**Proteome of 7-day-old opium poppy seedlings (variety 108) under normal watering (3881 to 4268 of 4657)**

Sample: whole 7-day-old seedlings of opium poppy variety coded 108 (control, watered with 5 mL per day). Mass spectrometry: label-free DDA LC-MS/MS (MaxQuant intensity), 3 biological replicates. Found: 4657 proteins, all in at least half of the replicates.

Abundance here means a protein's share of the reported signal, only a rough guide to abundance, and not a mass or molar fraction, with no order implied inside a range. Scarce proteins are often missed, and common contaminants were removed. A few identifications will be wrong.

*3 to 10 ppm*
C5167_000074 (J domain-containing protein)
C5167_000461 (Pectin acetylesterase)
C5167_000465 (Lipase_GDSL domain-containing protein)
C5167_000638 (V-type proton ATPase subunit a)
C5167_000672 (Beta-glucosidase)
C5167_000700 (Uncharacterized protein)
C5167_000843 (Mitochondrial glycoprotein)
C5167_000972 (2-carboxy-D-arabinitol-1-phosphatase)
C5167_001024 (Metallophos domain-containing protein)
C5167_001116 (Bulb-type lectin domain-containing protein)
C5167_001120 (Uncharacterized protein)
C5167_001191 (DNA ligase)
C5167_001299 (Myb-like domain-containing protein)
C5167_001524 (BHLH domain-containing protein)
C5167_001866 (Uncharacterized protein)
C5167_002025 (Polynucleotide phosphorylase 1)
C5167_002150 (ABC transporter B family member 25, mitochondrial)
C5167_002370 (Peroxidase)
C5167_002464 (GATA-type transcription activator N-terminal domain-containing protein)
C5167_002502 (V-SNARE coiled-coil homology domain-containing protein)
C5167_002522 (Pep3_Vps18 domain-containing protein)
C5167_002565 (RRM domain-containing protein)
C5167_002576 (V-SNARE coiled-coil homology domain-containing protein)
C5167_002580 (AB hydrolase-1 domain-containing protein)
C5167_002827 (CBFD_NFYB_HMF domain-containing protein)
C5167_002862 (Glucosamine 6-phosphate N-acetyltransferase)
C5167_002915 (GTP cyclohydrolase II)
C5167_002926 (Peroxidase)
C5167_003084 (Lipase_GDSL domain-containing protein)
C5167_003260 (CGL160/ATPI domain-containing protein)
C5167_003264 (Proteasome-associated protein ECM29 homolog)
C5167_003310 (FHA domain-containing protein)
C5167_003396 (L-ascorbate oxidase)
C5167_003444 (Thioredoxin domain-containing protein)
C5167_003454 (Quinolinate phosphoribosyltransferase [decarboxylating])
C5167_003481 (CS domain-containing protein)
C5167_003489 (Phospholipase C)
C5167_003891 (glutathione transferase)
C5167_004361 (Beta-Casp domain-containing protein)
C5167_004430 (Protein kinase domain-containing protein)
C5167_004568 (RRM domain-containing protein)
C5167_004569 (EKC/KEOPS complex subunit CGI121)
C5167_004727 (NOT2_3_5 domain-containing protein)
C5167_004778 (Stress-response A/B barrel domain-containing protein)
C5167_004999 (Aminotran_1_2 domain-containing protein)
C5167_005056 (Uncharacterized protein)
C5167_005151 (Peroxidase)
C5167_005175 (BED-type domain-containing protein)
C5167_005498 (Carboxypeptidase)
C5167_005531 (phosphoglucomutase (alpha-D-glucose-1,6-bisphosphate-dependent))
C5167_005567 (Hydrolase_4 domain-containing protein)
C5167_005602 (peptidyl-tRNA hydrolase)
C5167_005648 (Nudix hydrolase domain-containing protein)
C5167_005822 (Chromatin modification-related protein EAF7)
C5167_005855 (Chorismate mutase)
C5167_006025 (Inositol hexakisphosphate and diphosphoinositol-pentakisphosphate kinase)
C5167_006071 (RPOLD domain-containing protein)
C5167_006144 (Histone deacetylase)
C5167_006218 (Major facilitator superfamily (MFS) profile domain-containing protein)
C5167_006776 (Cyclic phosphodiesterase)
C5167_006789 (Uncharacterized protein)
C5167_006866 (CBS domain-containing protein)
C5167_006955 (Uncharacterized protein)
C5167_007189 (Uncharacterized protein)
C5167_008154 (Phosphate-induced protein 1)
C5167_008178 (Glycosyltransferase)
C5167_008406 (Protein kinase domain-containing protein)
C5167_008461 (Dirigent protein)
C5167_008694 (RanBP2-type domain-containing protein)
C5167_008740 (Glyceraldehyde-3-phosphate dehydrogenase)
C5167_008831 (Uncharacterized protein)
C5167_008861 (Uncharacterized protein)
C5167_008990 (J domain-containing protein)
C5167_009028 (Ycf2 N-terminal domain-containing protein)
C5167_009100 (Proteasome assembly chaperone 1)
C5167_009294 (Thioredoxin domain-containing protein)
C5167_009337 (AT hook motif-containing protein)
C5167_009355 (Autophagy-related protein)
C5167_009448 (Leucine--tRNA ligase)
C5167_009479 (Uncharacterized protein)
C5167_009511 (Cytochrome b561 and DOMON domain-containing protein)
C5167_009608 (Transmembrane protein 245)
C5167_009718 (Glycine cleavage system H protein)
C5167_009775 (Lysine--tRNA ligase)
C5167_009959 (Uncharacterized protein)
C5167_009968 (EngB-type G domain-containing protein)
C5167_010059 (RING-type domain-containing protein)
C5167_010185 (Granulins domain-containing protein)
C5167_010400 (Subtilisin-like protease)
C5167_010556 (Uncharacterized protein)
C5167_010675 (Uncharacterized protein)
C5167_010716 (WD_REPEATS_REGION domain-containing protein)
C5167_010864 (Nucleobase-ascorbate transporter 3)
C5167_010883 (CN hydrolase domain-containing protein)
C5167_010888 (Dynamin-type G domain-containing protein)
C5167_010941 (Protein kinase domain-containing protein)
C5167_010954 (Abhydrolase_3 domain-containing protein)
C5167_011030 (Protein kinase domain-containing protein)
C5167_011098 (DUF3456 domain-containing protein)
C5167_011328 (Mitogen-activated protein kinase)
C5167_011411 (Peptidase S1 domain-containing protein)
C5167_011529 (CPSF_A domain-containing protein)
C5167_011537 (Glycolipid transfer protein domain-containing protein)
C5167_011603 (Arf-GAP domain-containing protein)
C5167_011671 (Biogenesis of lysosome-related organelles complex 1 subunit 7)
C5167_012296 (ACT domain-containing protein)
C5167_012337 (Peroxisomal nicotinamide adenine dinucleotide carrier)
C5167_012400 (Beta-glucosidase)
C5167_012459 (ABC transporter domain-containing protein)
C5167_012494 (SOUL heme-binding protein)
C5167_012565 (Delta(3)-Delta(2)-enoyl-CoA isomerase)
C5167_012613 (Uncharacterized protein)
C5167_012658 (Brix domain-containing protein)
C5167_012721 (FPG_CAT domain-containing protein)
C5167_012789 (Clp R domain-containing protein)
C5167_012852 (PMEI domain-containing protein)
C5167_012868 (TFCD_C domain-containing protein)
C5167_012888 (SUN domain-containing protein)
C5167_013035 (AIR carboxylase)
C5167_013075 (Fe2OG dioxygenase domain-containing protein)
C5167_013253 (GCV_T domain-containing protein)
C5167_013272 (AAA domain-containing protein)
C5167_013330 (Rieske domain-containing protein)
C5167_013453 (ABC transporter domain-containing protein)
C5167_013615 (Structural maintenance of chromosomes protein)
C5167_013798 (Polyadenylate-binding protein)
C5167_013808 (Phosphatidylinositol-3,4,5-trisphosphate 3-phosphatase)
C5167_013846 (RRM domain-containing protein)
C5167_013989 (ResB domain-containing protein)
C5167_014004 (Uncharacterized protein)
C5167_014082 (Uncharacterized protein)
C5167_014137 (Uncharacterized protein)
C5167_014163 (Inosine/uridine-preferring nucleoside hydrolase domain-containing protein)
C5167_014294 (MFS domain-containing protein)
C5167_014437 (Thaumatin-like protein)
C5167_014443 (Uncharacterized protein)
C5167_014711 (Late embryogenesis abundant protein LEA-2 subgroup domain-containing protein)
C5167_015006 (Cas1_AcylT domain-containing protein)
C5167_015069 (Aldehyde dehydrogenase domain-containing protein)
C5167_015084 (TPR_REGION domain-containing protein)
C5167_015155 (CBS domain-containing protein)
C5167_015243 (LisH domain-containing protein)
C5167_015270 (Histone deacetylase)
C5167_015474 (Peroxidase)
C5167_016888 (Phosphatidylinositol-specific phospholipase C X domain-containing protein)
C5167_017022 (SWIB domain-containing protein)
C5167_017030 (RING-type E3 ubiquitin transferase)
C5167_017065 (CTP synthase)
C5167_017199 (Pyrrolidone-carboxylate peptidase)
C5167_017452 (Ribosomal_L18e/L15P domain-containing protein)
C5167_017507 (Uncharacterized protein)
C5167_017579 (AA_TRNA_LIGASE_II domain-containing protein)
C5167_017719 (Endoplasmic reticulum vesicle transporter C-terminal domain-containing protein)
C5167_017882 (Germin-like protein)
C5167_018182 (AAA domain-containing protein)
C5167_018293 (Jacalin-type lectin domain-containing protein)
C5167_018361 (Uncharacterized protein)
C5167_018634 (Beta-glucosidase)
C5167_018674 (Protein-serine/threonine phosphatase)
C5167_018853 (N6-L-threonylcarbamoyladenine synthase)
C5167_018907 (Glycosyltransferase)
C5167_018962 (GBF-interacting protein 1 N-terminal domain-containing protein)
C5167_019024 (Uncharacterized protein)
C5167_019046 (Ubiquitin-specific protease family C19-related protein)
C5167_019087 (Pyridoxal phosphate homeostasis protein)
C5167_019330 (Aminotran_1_2 domain-containing protein)
C5167_019358 (Leucine-rich repeat-containing N-terminal plant-type domain-containing protein)
C5167_019761 (Ureidoglycolate hydrolase)
C5167_019763 (Protein phosphatase 1 regulatory subunit 7)
C5167_019813 (Fe2OG dioxygenase domain-containing protein)
C5167_019840 (TauD domain-containing protein)
C5167_019898 (Oxidored_FMN domain-containing protein)
C5167_019947 (Lipase_GDSL domain-containing protein)
C5167_020095 (Deoxyhypusine synthase)
C5167_020134 (Tyrosine decarboxylase)
C5167_020152 (Legumain prodomain domain-containing protein)
C5167_020191 (Protein FLX-like 3)
C5167_020321 (WD_REPEATS_REGION domain-containing protein)
C5167_020448 (Uncharacterized protein)
C5167_020456 (Plastocyanin-like domain-containing protein)
C5167_020532 (Uncharacterized protein)
C5167_020815 (CNNM transmembrane domain-containing protein)
C5167_021066 (Uncharacterized protein)
C5167_021231 (Lipase_GDSL domain-containing protein)
C5167_022000 (Pollen Ole e 1 allergen and extensin family protein)
C5167_022091 (Signal recognition particle subunit SRP68)
C5167_022173 (WD_REPEATS_REGION domain-containing protein)
C5167_022243 (Glutaredoxin domain-containing protein)
C5167_022282 (Serine C-palmitoyltransferase)
C5167_022470 (ABC1 domain-containing protein)
C5167_022472 (DNA-directed RNA polymerase)
C5167_022520 (Aldedh domain-containing protein)
C5167_022556 (Methyltransferase)
C5167_022691 (ANK_REP_REGION domain-containing protein)
C5167_022780 (COBRA-like protein)
C5167_022851 (Agmatine deiminase)
C5167_022990 (DOD-type homing endonuclease domain-containing protein)
C5167_023108 (Pyridoxal kinase)
C5167_023480 (ATP-dependent (S)-NAD(P)H-hydrate dehydratase)
C5167_023831 (Amine oxidase domain-containing protein)
C5167_023892 (RRM domain-containing protein)
C5167_023928 (Large ribosomal subunit protein mL46)
C5167_023953 (Transmembrane protein)
C5167_024053 (4-methyl-5-beta-hydroxyethylthiazole kinase)
C5167_024134 (Uncharacterized protein)
C5167_024294 (Phosphomevalonate kinase)
C5167_024470 (GH10 domain-containing protein)
C5167_024656 (Uncharacterized protein)
C5167_024667 (Glutamine-dependent NAD(+) synthetase)
C5167_024715 (Glycerol-3-phosphate dehydrogenase)
C5167_024818 (Ribosomal_S7 domain-containing protein)
C5167_024937 (CBS domain-containing protein)
C5167_025047 (Aminoacyl-tRNA synthetase class II (D/K/N) domain-containing protein)
C5167_025479 (Ubiquitin-like domain-containing protein)
C5167_025544 (Agenet domain-containing protein)
C5167_025576 (Golgi SNAP receptor complex member 1)
C5167_025583 (KH domain-containing protein)
C5167_025664 (Aminoacyl-tRNA hydrolase)
C5167_025686 (Chromo domain-containing protein)
C5167_025911 (Uncharacterized protein)
C5167_031379 (Uncharacterized protein)
C5167_031407 (Golgin candidate 6)
C5167_031414 (Peptidase_S9 domain-containing protein)
C5167_031516 (Hyaluronan/mRNA-binding protein domain-containing protein)
C5167_031541 (Cytidine deaminase)
C5167_031551 (Secoisolariciresinol dehydrogenase)
C5167_031706 (Diacylglycerol O-acyltransferase)
C5167_031762 (Ephrin_rec_like domain-containing protein)
C5167_031865 (Protein YIPF)
C5167_031907 (FHA domain-containing protein)
C5167_031930 (Uncharacterized protein)
C5167_031932 (RRM domain-containing protein)
C5167_031953 (Purple acid phosphatase)
C5167_032108 (Uncharacterized protein)
C5167_032198 (Cytochrome P450)
C5167_032216 (S1 motif domain-containing protein)
C5167_032315 (SHSP domain-containing protein)
C5167_032398 (Haloacid dehalogenase-like hydrolase domain-containing protein Sgpp)
C5167_032406 (PH domain-containing protein)
C5167_032407 (Hydroxyisourate hydrolase)
C5167_032423 (3-hydroxyisobutyryl-CoA hydrolase)
C5167_032661 (Phospholipid scramblase)
C5167_032665 (Methyltransferase)
C5167_032798 (Protein kinase domain-containing protein)
C5167_033085 (Hexosyltransferase)
C5167_033192 (Large ribosomal subunit protein bL21m)
C5167_033366 (DUF775 domain-containing protein)
C5167_033563 (AB hydrolase-1 domain-containing protein)
C5167_033733 (Carboxypeptidase)
C5167_033781 (Uncharacterized protein)
C5167_033993 (Vps54 domain-containing protein)
C5167_034104 (Transmembrane 9 superfamily member)
C5167_034165 (PPM-type phosphatase domain-containing protein)
C5167_034456 (Uncharacterized protein)
C5167_034648 (Shikimate O-hydroxycinnamoyltransferase)
C5167_034698 (GHMP_kinases_N domain-containing protein)
C5167_034719 (GTP--RNA guanylyltransferase)
C5167_034796 (t-SNARE coiled-coil homology domain-containing protein)
C5167_035162 (Protein kinase domain-containing protein)
C5167_035211 (DUF89 domain-containing protein)
C5167_035372 (D-aminoacyl-tRNA deacylase)
C5167_036358 (Antimicrobial peptide 1)
C5167_036756 (CCHC-type domain-containing protein)
C5167_036802 (AMP-binding domain-containing protein)
C5167_036899 (Amino_oxidase domain-containing protein)
C5167_037006 (VDE lipocalin domain-containing protein)
C5167_037229 (Adenylate kinase isoenzyme 6 homolog)
C5167_037653 (FG-GAP repeat-containing protein)
C5167_037666 (Aldehyde dehydrogenase)
C5167_037717 (Trafficking protein particle complex subunit)
C5167_037820 (Dirigent protein)
C5167_037868 (L-ascorbate peroxidase)
C5167_037909 (Lipase_GDSL domain-containing protein)
C5167_038241 (CCG-binding protein 1)
C5167_038374 (Lactamase_B domain-containing protein)
C5167_038536 (NPH3 domain-containing protein)
C5167_038625 (methylcrotonoyl-CoA carboxylase)
C5167_038717 (Dolichyl-diphosphooligosaccharide--protein glycosyltransferase subunit 1)
C5167_038761 (RRM domain-containing protein)
C5167_039136 (Leucyl-tRNA synthetase)
C5167_039149 (BAH domain-containing protein)
C5167_039151 (Glucan endo-1,3-beta-D-glucosidase)
C5167_039286 (protein-disulfide reductase)
C5167_039507 (PPM-type phosphatase domain-containing protein)
C5167_039616 (MORF/ORRM1/DAG-like MORF domain-containing protein)
C5167_039739 (Tim44 domain-containing protein)
C5167_039787 (YTH domain-containing protein)
C5167_039834 (t-SNARE coiled-coil homology domain-containing protein)
C5167_039940 (SAM_MT_RSMB_NOP domain-containing protein)
C5167_039983 (Cation chloride cotransporter)
C5167_040301 (Bulb-type lectin domain-containing protein)
C5167_040371 (Bet_v_1 domain-containing protein)
C5167_040547 (Bet_v_1 domain-containing protein)
C5167_040656 (LRRNT_2 domain-containing protein)
C5167_041325 (Peptidase A1 domain-containing protein)
C5167_042308 (Nop domain-containing protein)
C5167_042326 (Uncharacterized protein)
C5167_042389 (Leucine carboxyl methyltransferase 1 homolog)
C5167_042474 (FACT complex subunit SSRP1)
C5167_042484 (PHB domain-containing protein)
C5167_042808 (RRM domain-containing protein)
C5167_042820 (Peptidase S26 domain-containing protein)
C5167_043054 (Adenosine deaminase domain-containing protein)
C5167_043444 (Glutathione transferase)
C5167_043580 (Cullin domain-containing protein)
C5167_043611 (Amidophosphoribosyltransferase)
C5167_043803 (S1 motif domain-containing protein)
C5167_043822 (DNA-directed RNA polymerase subunit)
C5167_043850 (HPt domain-containing protein)
C5167_043954 (1,2-dihydroxy-3-keto-5-methylthiopentene dioxygenase)
C5167_044132 (galactinol--sucrose galactosyltransferase)
C5167_044290 (Thaumatin-like protein)
C5167_044333 (AAA domain-containing protein)
C5167_044439 (Zinc protease PQQL-like)
C5167_044878 (ABC transporter B family member 20)
C5167_045044 (Alkaline/neutral invertase)
C5167_045184 (Aldedh domain-containing protein)
C5167_045220 (RRM domain-containing protein)
C5167_045282 (Uncharacterized protein)
C5167_045367 (Transcription elongation factor)
C5167_045488 (FAD-binding PCMH-type domain-containing protein)
C5167_045495 (Peptidase A1 domain-containing protein)
C5167_045530 (NAD(P)H dehydrogenase (quinone))
C5167_045537 (AAI domain-containing protein)
C5167_045586 (Trafficking protein particle complex subunit 8)
C5167_045707 (Polyketide_cyc domain-containing protein)
C5167_045872 (Transmembrane protein)
C5167_045922 (Uncharacterized protein)
C5167_045965 (Non-reducing end alpha-L-arabinofuranosidase)
C5167_046041 (CR-type domain-containing protein)
C5167_046111 (Cysteine synthase)
C5167_046123 (Glucosidase 2 subunit beta)
C5167_046233 (Protein FAR1-RELATED SEQUENCE)
C5167_046316 (CDP-diacylglycerol--glycerol-3-phosphate 3-phosphatidyltransferase)
C5167_046340 (Tubulin gamma chain)
C5167_046506 (TLDc domain-containing protein)
C5167_046514 (Importin subunit alpha)
C5167_046624 (THO1-MOS11 C-terminal domain-containing protein)
C5167_046690 (Stress-response A/B barrel domain-containing protein)
C5167_046811 (IU_nuc_hydro domain-containing protein)
C5167_047108 (4HBT domain-containing protein)
C5167_047234 (PHD-type domain-containing protein)
C5167_047634 (Glyco_18 domain-containing protein)
C5167_047862 (Serine/threonine-protein phosphatase)
C5167_047925 (Peptidase M50 domain-containing protein)
C5167_047951 (Uncharacterized protein)
C5167_048017 (5-amino-6-(5-phosphoribosylamino)uracil reductase)
C5167_048123 (Uncharacterized protein)
C5167_048133 (Uncharacterized protein)
C5167_048185 (Ycf2 N-terminal domain-containing protein)
C5167_048319 (Signal recognition particle 19 kDa protein)
C5167_048342 (Dihydrodipicolinate reductase N-terminal domain-containing protein)
C5167_048421 (Uncharacterized protein)
C5167_048527 (GFO_IDH_MocA domain-containing protein)
C5167_048540 (6-phosphogluconate dehydrogenase NADP-binding domain-containing protein)
C5167_048637 (Aldo_ket_red domain-containing protein)
C5167_048683 (AT-hook motif nuclear-localized protein)
C5167_048813 (Adenylate kinase)
C5167_048970 (NIF system FeS cluster assembly NifU C-terminal domain-containing protein)
C5167_048977 (protein-tyrosine-phosphatase)
C5167_049102 (Protein-serine/threonine phosphatase)
C5167_049109 (Ubiquitin-like domain-containing protein)
C5167_049304 (Cation_ATPase_N domain-containing protein)
C5167_049326 (Cytochrome b5 heme-binding domain-containing protein)
C5167_049360 (PAP_fibrillin domain-containing protein)
C5167_049401 (Beta-Casp domain-containing protein)
C5167_049611 (3-hydroxyisobutyryl-CoA hydrolase)
C5167_049625 (Dynamin-type G domain-containing protein)
C5167_049642 (Myb-like domain-containing protein)
C5167_049713 (LysM domain-containing protein)
C5167_049774 (AAA domain-containing protein)
C5167_049810 (Post-GPI attachment to proteins factor 3)
C5167_049858 (Methyltransf_11 domain-containing protein)
C5167_050012 (MI domain-containing protein)
C5167_050035 (UBX domain-containing protein)
C5167_050316 (CRM domain-containing protein)
C5167_050343 (Nicastrin)
C5167_050351 (Protein kinase domain-containing protein)
C5167_050361 (Protein kinase domain-containing protein)
C5167_050414 (UBX domain-containing protein)
C5167_050428 (Nucleoporin protein Ndc1-Nup)
C5167_050435 (C3H1-type domain-containing protein)
C5167_050446 (SET domain-containing protein)
C5167_050825 (Myb/SANT-like DNA-binding domain-containing protein)
C5167_050831 (ZFYVE26-like TPR repeats domain-containing protein)
C5167_051064 (VHS domain-containing protein)
LIP1 (Lipoyl synthase, mitochondrial)
MENG (2-phytyl-1,4-beta-naphthoquinone methyltransferase, chloroplastic)